Dehydroepiandrosterone

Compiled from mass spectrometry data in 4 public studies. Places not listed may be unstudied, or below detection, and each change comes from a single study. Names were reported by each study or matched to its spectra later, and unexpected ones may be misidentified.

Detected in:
* urine (Homo sapiens); 1 study
* kidney (Mus musculus); 1 study
* blood serum (Mus musculus); 1 study
* adrenal gland (Rattus norvegicus); 1 study
* liver (Rattus norvegicus); 1 study
* blood plasma (Rattus norvegicus); 1 study
* placenta (Rattus norvegicus); 1 study
* fetal liver (Rattus norvegicus); 1 study
* fetal brain (Rattus norvegicus); 1 study